Proteins co-immunoprecipitated with G9a (EHMT2) from human induced pluripotent stem cells

G9a (encoded by EHMT2) and its paralogue GLP (EHMT1) form a heteromeric complex that mono- and dimethylates lysine 9 of histone H3, a mark linked to gene silencing. Loss of GLP causes Kleefstra syndrome, and de novo EHMT2 variants that inactivate G9a cause a related disorder. Here G9a was immunoprecipitated from whole-cell extracts of human iPSCs with an anti-G9a antibody and compared with a mock pull-down using an antibody against PFAS, an unrelated enzyme, on the same extract.

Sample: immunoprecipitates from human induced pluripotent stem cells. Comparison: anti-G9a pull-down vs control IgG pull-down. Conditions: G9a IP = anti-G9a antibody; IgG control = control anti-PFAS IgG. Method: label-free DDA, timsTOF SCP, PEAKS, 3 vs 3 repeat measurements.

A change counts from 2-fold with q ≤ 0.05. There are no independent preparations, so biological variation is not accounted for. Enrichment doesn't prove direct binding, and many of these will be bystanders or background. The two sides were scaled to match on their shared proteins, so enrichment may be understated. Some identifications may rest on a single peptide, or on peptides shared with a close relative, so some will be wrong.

Of 353 proteins tested, 115 were enriched.

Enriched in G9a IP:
- TPM3, Tropomyosin alpha-3 chain [8.5x, 3/3 agree]
- TPM4, Tropomyosin alpha-4 chain [6.1x, 3/3 agree]
- TPM2, Tropomyosin beta chain [5.6x, 3/3 agree]
- TPM1, Tropomyosin alpha-1 chain [5.3x, 3/3 agree]
- RPS27A, Ubiquitin-ribosomal protein eS31 fusion protein [4.7x, 3/3 agree]
- CLDN6, Claudin-6 [3.7x, 3/3 agree]
- RPS18, Small ribosomal subunit protein uS13 [3.2x, 3/3 agree]
- H1-5, Histone H1.5 [3.2x, 3/3 agree]
- RPS16, Small ribosomal subunit protein uS9 [3.1x, 3/3 agree]
- ACTR1A, Alpha-centractin [2.9x, 2/2 agree]
- SHROOM3, Protein Shroom3 [2.5x, 3/3 agree]
- ADAM17, Disintegrin and metalloproteinase domain-containing protein 17 [2.3x, 3/3 agree]
- HSPA2, Heat shock-related 70 kDa protein 2 [2.1x, 3/3 agree]

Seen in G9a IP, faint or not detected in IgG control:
- CLTC, Clathrin heavy chain 1 [3/3 replicates]
- HIP1, Huntingtin-interacting protein 1 [3/3 replicates]
- PIK3C2A, Phosphatidylinositol 4-phosphate 3-kinase C2 domain-containing subunit alpha [3/3 replicates]
- G3BP2, Ras GTPase-activating protein-binding protein 2 [3/3 replicates]
- AP2A1, AP-2 complex subunit alpha-1 [3/3 replicates]
- EHMT1, Histone-lysine N-methyltransferase EHMT1 [3/3 replicates]
- EHMT2, Histone-lysine N-methyltransferase EHMT2 [3/3 replicates]
- CLTA, Clathrin light chain A [3/3 replicates]
- KIDINS220, Kinase D-interacting substrate of 220 kDa [3/3 replicates]
- AP2B1, AP-2 complex subunit beta [3/3 replicates]
- AP2M1, AP-2 complex subunit mu [3/3 replicates]
- TBC1D8B, TBC1 domain family member 8B [3/3 replicates]
- ZMYM2, Zinc finger MYM-type protein 2 [3/3 replicates]
- SEC16A, Protein transport protein Sec16A [3/3 replicates]
- VIM, Vimentin [3/3 replicates]
- NDUFAF5, Arginine-hydroxylase NDUFAF5, mitochondrial [3/3 replicates]
- MYORG, Myogenesis-regulating glycosidase [3/3 replicates]
- CLTB, Clathrin light chain B [3/3 replicates]
- HNRNPUL1, Heterogeneous nuclear ribonucleoprotein U-like protein 1 [3/3 replicates]
- GULP1, PTB domain-containing engulfment adapter protein 1 [3/3 replicates]
- FHOD1, FH1/FH2 domain-containing protein 1 [3/3 replicates]
- AP2S1, AP-2 complex subunit sigma [3/3 replicates]
- CCDC51, Mitochondrial potassium channel [3/3 replicates]
- ZNF462, Zinc finger protein 462 [3/3 replicates]
- LRP1, Prolow-density lipoprotein receptor-related protein 1 [3/3 replicates]
- DYNLL1, Dynein light chain 1, cytoplasmic [3/3 replicates]
- XPR1, Solute carrier family 53 member 1 [3/3 replicates]
- WIZ, Protein Wiz [3/3 replicates]
- PHGDH, D-3-phosphoglycerate dehydrogenase [3/3 replicates]
- GJA1, Gap junction alpha-1 protein [3/3 replicates]
- NOS1AP, Carboxyl-terminal PDZ ligand of neuronal nitric oxide synthase protein [3/3 replicates]
- AP1B1, AP-1 complex subunit beta-1 [3/3 replicates]
- FXR1, RNA-binding protein FXR1 [3/3 replicates]
- PRRC2A, Protein PRRC2A [3/3 replicates]
- RCOR2, REST corepressor 2 [3/3 replicates]
- CLINT1, Clathrin interactor 1 [3/3 replicates]
- CAPRIN1, Caprin-1 [3/3 replicates]
- RBM12B, RNA-binding protein 12B [3/3 replicates]
- AP2A2, AP-2 complex subunit alpha-2 [3/3 replicates]
- FXR2, RNA-binding protein FXR2 [3/3 replicates]
- KDM1A, Lysine-specific histone demethylase 1A [3/3 replicates]
- C1orf226, Uncharacterized protein C1orf226 [3/3 replicates]
- EPN1, Epsin-1 [3/3 replicates]
- M6PR, Cation-dependent mannose-6-phosphate receptor [3/3 replicates]
- NUMB, Protein numb homolog [3/3 replicates]
- VANGL2, Vang-like protein 2 [3/3 replicates]
- FMR1, Fragile X messenger ribonucleoprotein 1 [3/3 replicates]
- COMMD8, COMM domain-containing protein 8 [3/3 replicates]
- BMP2K, BMP-2-inducible protein kinase [3/3 replicates]
- TAF15, TATA-binding protein-associated factor 2N [3/3 replicates]
- NES, Nestin [3/3 replicates]
- TRMT1, tRNA (guanine(26)-N(2))-dimethyltransferase [3/3 replicates]
- SV2A, Synaptic vesicle glycoprotein 2A [3/3 replicates]
- SCAMP2, Secretory carrier-associated membrane protein 2 [3/3 replicates]
- DES, Desmin [3/3 replicates]
- CMYA5, Cardiomyopathy-associated protein 5 [3/3 replicates]
- GAK, Cyclin-G-associated kinase [3/3 replicates]
- HIP1R, Huntingtin-interacting protein 1-related protein [3/3 replicates]
- ATP6V0D1, V-type proton ATPase subunit d 1 [3/3 replicates]
- SLC2A3, Solute carrier family 2, facilitated glucose transporter member 3 [3/3 replicates]
- HDAC2, Histone deacetylase 2 [3/3 replicates]
- VANGL1, Vang-like protein 1 [3/3 replicates]
- SLC2A14, Solute carrier family 2, facilitated glucose transporter member 14 [3/3 replicates]
- CBX3, Chromobox protein homolog 3 [3/3 replicates]
- SRRM2, Serine/arginine repetitive matrix protein 2 [3/3 replicates]
- PPHLN1, Periphilin-1 [3/3 replicates]
- CLTCL1, Clathrin heavy chain 2 [3/3 replicates]
- VTI1B, Vesicle transport through interaction with t-SNAREs homolog 1B [3/3 replicates]
- SLC7A3, Cationic amino acid transporter 3 [3/3 replicates]
- SEC13, Protein SEC13 homolog [3/3 replicates]
- HDAC1, Histone deacetylase 1 [3/3 replicates]
- SLC2A1, Solute carrier family 2, facilitated glucose transporter member 1 [3/3 replicates]
- SCAMP1, Secretory carrier-associated membrane protein 1 [3/3 replicates]
- CAPN1, Calpain-1 catalytic subunit [3/3 replicates]
- EPN3, Epsin-3 [3/3 replicates]
- AHNAK, Neuroblast differentiation-associated protein AHNAK [3/3 replicates]
- STON2, Stonin-2 [3/3 replicates]
- DYNLL2, Dynein light chain 2, cytoplasmic [3/3 replicates]
- IGF2R, Cation-independent mannose-6-phosphate receptor [3/3 replicates]
- SCAMP3, Secretory carrier-associated membrane protein 3 [3/3 replicates]
- LRCH4, Leucine-rich repeat and calponin homology domain-containing protein 4 [3/3 replicates]
- SERPINA12, Serpin A12 [3/3 replicates]
- ATG9A, Autophagy-related protein 9A [3/3 replicates]
- LRP1B, Low-density lipoprotein receptor-related protein 1B [3/3 replicates]
- PICALM, Phosphatidylinositol-binding clathrin assembly protein [3/3 replicates]
- DDX5, Probable ATP-dependent RNA helicase DDX5 [3/3 replicates]
- RCOR1, REST corepressor 1 [3/3 replicates]
- MYADM, Myeloid-associated differentiation marker [3/3 replicates]
- AAK1, AP2-associated protein kinase 1 [3/3 replicates]
- RPL23, Large ribosomal subunit protein uL14 [3/3 replicates]
- SERPINH1, Serpin H1 [3/3 replicates]
- HSPD1, 60 kDa heat shock protein, mitochondrial [3/3 replicates]
- SFPQ, Splicing factor, proline- and glutamine-rich [3/3 replicates]
- SF1, Splicing factor 1 [3/3 replicates]
- SCAMP4, Secretory carrier-associated membrane protein 4 [3/3 replicates]
- NUMBL, Numb-like protein [3/3 replicates]
- EPS15, Epidermal growth factor receptor substrate 15 [3/3 replicates]
- STEAP3, Metalloreductase STEAP3 [3/3 replicates]
- ZNF644, Zinc finger protein 644 [3/3 replicates]
- STX8, Syntaxin-8 [3/3 replicates]
- S100P, Protein S100-P [3/3 replicates]
- RPL10L, Ribosomal protein uL16-like [3/3 replicates]

The bait G9a and its main partner GLP (EHMT1) were detected only in the G9a pull-down, along with ZMYM2, a zinc-finger protein known to associate with G9a-containing repressor complexes. Clathrin heavy and light chains and several AP-2 adaptor subunits also co-purified only with the G9a antibody; these are not established G9a partners and may reflect antibody cross-reactivity or nonspecific binding. The tropomyosins and ribosomal proteins near the top are common background in pull-downs and should not be read as G9a interactors. The three replicates per group are technical repeats, so they do not capture variation between independent pull-downs.